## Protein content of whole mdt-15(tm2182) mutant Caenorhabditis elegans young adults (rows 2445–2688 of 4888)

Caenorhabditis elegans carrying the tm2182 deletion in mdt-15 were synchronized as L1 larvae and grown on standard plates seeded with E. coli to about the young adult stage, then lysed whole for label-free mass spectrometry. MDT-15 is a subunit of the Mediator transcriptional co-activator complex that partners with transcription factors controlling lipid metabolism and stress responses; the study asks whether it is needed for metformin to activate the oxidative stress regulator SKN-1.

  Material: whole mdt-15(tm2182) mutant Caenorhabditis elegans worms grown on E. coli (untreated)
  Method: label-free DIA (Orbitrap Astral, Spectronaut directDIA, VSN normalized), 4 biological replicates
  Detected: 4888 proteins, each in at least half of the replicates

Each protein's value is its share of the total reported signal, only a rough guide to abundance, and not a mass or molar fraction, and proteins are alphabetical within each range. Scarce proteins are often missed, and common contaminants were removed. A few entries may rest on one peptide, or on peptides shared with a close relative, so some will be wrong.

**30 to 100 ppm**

| gene | name |
| --- | --- |
| aak-2 | 5'-AMP-activated protein kinase catalytic subunit alpha-2 |
| abhd-11.2 | sn-1-specific diacylglycerol lipase ABHD11 |
| acds-10 | Acyl-CoA dehydrogenase family member 11 |
| acl-14 | Phospholipid/glycerol acyltransferase domain-containing protein |
| acn-1 | Inactive angiotensin-converting enzyme-related protein |
| acs-21 | Fatty Acid CoA Synthetase family |
| add-1 | Adducin-related protein 1 |
| alg-1 | Protein argonaute-2 |
| algn-13 | UDP-N-acetylglucosamine transferase subunit ALG13 |
| aman-1 | Alpha-mannosidase |
| arf-6 | ADP-ribosylation factor 6 |
| asp-3 | Aspartic protease 3 |
| ate-1 | Arginyl-tRNA--protein transferase 1 |
| B0001.4 | Probable uridine-cytidine kinase |
| B0395.3 | Choline/carnitine acyltransferase domain-containing protein |
| B0403.3 | Uncharacterized protein B0403.3 |
| B0511.6 | ATP-dependent RNA helicase |
| baf-1 | Barrier-to-autointegration factor 1 |
| bli-4 | Endoprotease bli-4 |
| bmk-1 | Kinesin-like protein |
| C01B10.11 | Acetyltransf_18 domain-containing protein |
| C01G5.5 | NADP-dependent oxidoreductase domain-containing protein |
| C01G6.3 | Lipoprotein |
| C05D9.9 | TransThyretin-Related family domain |
| C08F8.3 | Uncharacterized protein |
| C16A11.2 | Coiled-coil domain-containing protein 93 |
| C16C10.2 | Probable U3 small nucleolar RNA-associated protein 11 |
| C16C2.4 | BSD domain-containing protein |
| C17C3.1 | palmitoyl-CoA hydrolase |
| C31H5.6 | BAAT/acyl-CoA thioester hydrolase protein |
| C32E8.9 | Ethylmalonyl-CoA decarboxylase |
| C36E6.2 | Next to BRCA1 central domain-containing protein |
| C44B7.7 | gamma-glutamylcyclotransferase |
| C52B9.4 | Transmembrane protein 87A |
| C55A6.10 | NARG2_C domain-containing protein |
| cab-1 | Protein cab-1 |
| cal-5 | EF-hand domain-containing protein |
| calu-2 | EF-hand domain-containing protein |
| cap-2 | F-actin-capping protein subunit beta |
| cat-4 | GTP cyclohydrolase 1 |
| ccct-1 | Coiled-coil and C2 domain-containing protein 1-like |
| cdo-1 | Cysteine dioxygenase 1 |
| cdr-6 | CaDmium Responsive |
| CELE_DC2.5 | DeHydrogenases, Short chain |
| CELE_F11D5.1 | PH domain-containing protein |
| CELE_F13H8.2 | Small-subunit processome Utp12 domain-containing protein |
| CELE_F18C12.3 | Serum response factor-binding protein 1 |
| CELE_F22B8.7 | MOSC domain-containing protein |
| CELE_F26G1.5 | Domain of unknown function DB domain-containing protein |
| CELE_F27C1.6 | Small-subunit processome |
| CELE_F28H1.4 | MARVEL domain-containing protein |
| CELE_F32D1.7 | Protein lilliputian |
| CELE_F33E2.6 | DUF3707 domain-containing protein |
| CELE_F35F10.1 | PAW domain-containing protein |
| CELE_F35H10.6 | Spindle and kinetochore-associated protein 2 |
| CELE_F43C9.2 | EF-hand domain-containing protein |
| CELE_F43H9.4 | Glycine N-acyltransferase-like protein |
| CELE_F45D11.11 | F-box domain-containing protein |
| CELE_F45H10.2 | Cytochrome b-c1 complex subunit 8 |
| CELE_F49C12.7 | CHK kinase-like domain-containing protein |
| CELE_F53G2.12 | Complex 1 LYR protein domain-containing protein |
| CELE_F54C9.3 | Ovule protein |
| CELE_K02F3.9 | DUF148 domain-containing protein |
| CELE_K07A1.10 | Large ribosomal subunit protein mL64 |
| CELE_M01G12.9 | Decapping nuclease |
| CELE_M04B2.4 | FAD-dependent oxidoreductase domain-containing protein 1 |
| CELE_R53.5 | Peroxiredoxin-like 2A |
| CELE_R74.8 | RING-type domain-containing protein |
| CELE_T18D3.1 | WD repeat-containing protein 89 |
| CELE_T19H12.3 | Secreted salivary protein |
| CELE_T20G5.9 | Partner of Y14 and mago |
| CELE_T21B10.3 | THO complex subunit 2 |
| CELE_T22C1.6 | Transport and Golgi organization protein 1 homolog |
| CELE_T23F4.2 | Uncharacterized protein |
| CELE_T25B2.2 | Uncharacterized protein |
| CELE_T25G3.3 | 60S ribosomal export protein NMD3 |
| CELE_T28A11.2 | DUF19 domain-containing protein |
| CELE_W01A11.1 | Epoxide hydrolase |
| CELE_Y116A8C.27 | ATP synthase mitochondrial F1 complex assembly factor 2 |
| CELE_Y39B6A.42 | Uncharacterized protein |
| CELE_Y4C6B.7 | Activin_recp domain-containing protein |
| CELE_Y69A2AR.28 | PEST proteolytic signal-containing nuclear protein |
| CELE_Y69H2.7 | ATP-dependent DNA helicase |
| CELE_Y73B6BL.27 | CS domain-containing protein |
| CELE_Y94H6A.7 | Low molecular weight phosphotyrosine protein phosphatase |
| CELE_ZK1128.7 | SHSP domain-containing protein |
| CELE_ZK228.3 | YitH acetyltransferase (GNAT) domain-containing protein |
| cest-17 | Carboxylic ester hydrolase |
| cest-31 | Carboxylic ester hydrolase |
| cest-33 | Esterase cest-33 |
| chdh-1 | Glucose-methanol-choline oxidoreductase N-terminal domain-containing protein |
| cir-1 | CBF1-interacting co-repressor CIR N-terminal domain-containing protein |
| cku-80 | ATP-dependent DNA helicase II subunit 2 |
| clec-50 | C-type lectin domain-containing protein |
| clk-1 | NADPH-dependent 3-demethoxyubiquinone 3-hydroxylase, mitochondrial |
| cogc-2 | Conserved oligomeric Golgi complex subunit 2 |
| coq-5 | 2-methoxy-6-polyprenyl-1,4-benzoquinol methylase, mitochondrial |
| cox-7c | Cytochrome c oxidase polypeptide VIIc |
| cpna-3 | VWFA domain-containing protein |
| crn-4 | 3'-5' exonuclease crn-4 |
| crn-6 | Cell death-related nuclease 6 |
| csn-2 | COP9 signalosome complex subunit 2 |
| csn-3 | COP9 signalosome complex subunit 3 |
| ctsa-4.1 | Serine carboxypeptidase ctsa-4.1 |
| cwf-19L1 | CWF19-like protein 1 homolog |
| cyn-4 | Peptidyl-prolyl cis-trans isomerase 4 |
| dcs-1 | m7GpppX diphosphatase |
| ddo-2 | D-aspartate oxidase 2 |
| ddx-15 | Pre-mRNA-splicing factor ATP-dependent RNA helicase ddx-15 |
| dhs-30 | Rhodanese domain-containing protein |
| dlat-2 | 2-oxoacid dehydrogenase acyltransferase catalytic domain-containing protein |
| dnj-10 | DnaJ homolog dnj-10 |
| dnj-23 | J domain-containing protein |
| dpff-1 | Zinc finger protein dpff-1 |
| dpy-23 | AP-2 complex subunit mu |
| eif-3.F | Eukaryotic translation initiation factor 3 subunit F |
| emc-3 | ER membrane protein complex subunit 3 |
| ent-1 | Equilibrative nucleoside transporter 1 |
| eol-1 | Decapping nuclease |
| ept-1 | EthanolaminePhosphoTransferase 1 homolog |
| F09G8.7 | Uncharacterized protein F09G8.7 |
| F26E4.3 | Uncharacterized peptidase C1-like protein F26E4.3 |
| F58H1.3 | Enolase-phosphatase E1 |
| fis-2 | FIS1-related protein fis-2 |
| flap-1 | Leucine-rich repeat flightless-interacting protein 2 |
| gcs-1 | Glutamate--cysteine ligase |
| gei-4 | BZIP domain-containing protein |
| glt-3 | Putative sodium-dependent excitatory amino acid transporter glt-3 |
| gob-1 | Trehalose-phosphatase |
| haf-4 | ABC-type antigen peptide transporter |
| hap-1 | Inosine triphosphate pyrophosphatase |
| hecd-1 | E3 ubiquitin-protein ligase hecd-1 |
| hil-4 | Histone H1.4 |
| hoe-1 | Zinc phosphodiesterase ELAC protein 2 homolog |
| hsb-1 | Heat shock factor-binding protein 1 |
| hum-1 | Unconventional myosin-Ie |
| ile-2 | L-type lectin-like domain-containing protein |
| ipla-1 | Intracellular phospholipase A1 |
| isy-1 | Protein isy-1 |
| K07E1.1 | Probable inactive acireductone dioxygenase 2 |
| kin-1 | cAMP-dependent protein kinase catalytic subunit |
| lias-1 | Lipoyl synthase, mitochondrial |
| lido-11 | LIn-8 Domain containing |
| lig-1 | DNA ligase 1 |
| lim-9 | Protein espinas |
| lin-10 | Protein lin-10 |
| lin-38 | C2H2-type domain-containing protein |
| lin-40 | DIOX_N domain-containing protein |
| lin-61 | Protein lin-61 |
| lotr-1 | HTH OST-type domain-containing protein |
| lsm-1 | U6 snRNA-associated Sm-like protein LSm1 |
| mcm-6 | DNA replication licensing factor mcm-6 |
| mct-3 | Major facilitator superfamily (MFS) profile domain-containing protein |
| mec-7 | Tubulin beta-1 chain |
| mex-3 | K Homology domain-containing protein |
| mif-1 | L-dopachrome isomerase |
| mlc-2 | Myosin regulatory light chain 2 |
| mpz-1 | PDZ domain-containing protein |
| mre-11 | Double-strand break repair protein mre-11 |
| mrpl-30 | 39S ribosomal protein L30, mitochondrial |
| mrps-34 | Mitochondrial Ribosomal Protein, Small |
| mut-14 | RNA helicase |
| mvb-12 | Multivesicular body subunit 12A |
| myo-6 | Myosin motor domain-containing protein |
| nas-37 | Zinc metalloproteinase nas-37 |
| ncam-1 | NCAM (Neural cell adhesion molecule) homolog |
| ndab-1 | Acyl carrier protein |
| ndub-2 | Probable NADH dehydrogenase [ubiquinone] 1 beta subcomplex subunit 2, mitochondrial |
| nfyb-1 | Nuclear transcription factor Y subunit nfyb-1 |
| nlp-24 | Neuropeptide-Like Protein |
| npp-13 | Nuclear pore protein |
| npp-15 | Nuclear pore complex protein 15 |
| npp-6 | Nuclear Pore complex Protein |
| nstp-4 | UDP-N-acetylglucosamine/UDP-N-acetylgalactosamine transporter nstp-4 |
| nstp-5 | UDP-galactose transporter |
| nud-2 | Protein nud-2 |
| oig-2 | Ig-like domain-containing protein |
| pan-1 | P-granule-associated novel protein 1 |
| pie-1 | Pharynx and intestine in excess protein 1 |
| ppfr-2 | Protein Phosphatase Four Regulatory subunit |
| pph-5 | Serine/threonine-protein phosphatase 5 |
| pph-6 | Serine/threonine-protein phosphatase 6 catalytic subunit |
| pptr-2 | Serine/threonine protein phosphatase 2A regulatory subunit |
| prmt-7 | Protein arginine N-methyltransferase 7 |
| psf-2 | Probable DNA replication complex GINS protein PSF2 |
| R04B3.2 | Putative N(4)-(beta-N-acetylglucosaminyl)-L-asparaginase |
| R05D3.9/R05D3.10 | Uncharacterized protein R05D3.9 |
| R74.7 | Putative tRNA (cytidine(32)/guanosine(34)-2'-O)-methyltransferase |
| rab-14 | Ras-related protein Rab-14 |
| rabx-5 | Rab5 GDP/GTP exchange factor |
| rad-8 | Reticulon-4-interacting protein 1, mitochondrial |
| ragc-1 | Ras-related GTP-binding protein C |
| rde-4 | DRBM domain-containing protein |
| rfl-1 | NEDD8-activating enzyme E1 catalytic subunit |
| rpb-2 | DNA-directed RNA polymerase II subunit RPB2 |
| rpoa-49 | RNA polymerase I associated factor, A49-like protein |
| rsd-2 | RSD-2 domain-containing protein |
| san-1 | BUB1 N-terminal domain-containing protein |
| sap-49 | Splicing factor 3B subunit 4 |
| sbt-1 | Neuroendocrine protein 7B2 |
| sdhd-1 | Putative succinate dehydrogenase [ubiquinone] cytochrome b small subunit, mitochondrial |
| serr-1 | L-serine ammonia-lyase |
| sfa-1 | Branchpoint-bridging protein |
| skpo-3 | ShKT domain-containing protein |
| skr-13 | Skp1-related protein |
| skr-14 | Skp1-related protein |
| slc-25a18.1 | Mitochondrial glutamate carrier 1 |
| slc-36.2 | Amino acid transporter transmembrane domain-containing protein |
| smc-4 | Structural maintenance of chromosomes protein 4 |
| spas-1 | Spastin homolog |
| spe-5 | V-type proton ATPase subunit B 2 |
| spl-2 | Sphingosine Phosphate Lyase |
| spp-5 | Saposin B-type domain-containing protein |
| srm-1 | Serpentine Receptor, class M |
| ssna-1 | Sjogren's Syndrome Nuclear Autoantigen |
| sup-35 | C2H2-type domain-containing protein |
| szy-20 | Suppressor of zyg-1 protein 20 |
| T23D8.3 | Protein LTV1 homolog |
| tag-297 | ShKT domain-containing protein |
| tag-307 | ApaG domain-containing protein |
| tatn-1 | Tyrosine aminotransferase |
| tep-1 | TEP (ThiolEster containing Protein) |
| thoc-3 | WD_REPEATS_REGION domain-containing protein |
| timp-1 | NTR domain-containing protein |
| tmem-120 | Transmembrane protein 120 homolog |
| toca-1 | Transducer of Cdc42-dependent actin assembly protein 1 homolog |
| trxr-2 | Probable glutathione reductase 2 |
| tsg-101 | Tumor susceptibility gene 101 protein |
| ttr-26 | Transthyretin-like family protein |
| ttr-5 | Transthyretin-like protein 5 |
| ttr-8 | Transthyretin-like family protein |
| ugt-58 | Putative UDP-glucuronosyltransferase ugt-58 |
| unc-45 | UNC-45 |
| unc-98 | Zinc finger protein unc-98 |
| vps-28 | Vacuolar protein sorting-associated protein 28 homolog |
| wbp-2 | GRAM domain-containing protein |
| wip-1 | WH2 domain-containing protein |
| wrk-1 | Ig-like domain-containing protein |
| xpo-2 | Exportin-2 |
| Y39B6A.34 | COA8 family protein Y39B6A.34, mitochondrial |
| Y45G12B.2 | Zinc finger protein-like 1 homolog |
| ZK1236.5 | Uncharacterized protein ZK1236.5 |
| ZK512.2 | Probable ATP-dependent RNA helicase DDX55 homolog |
| ZK632.12 | Uncharacterized protein ZK632.12 |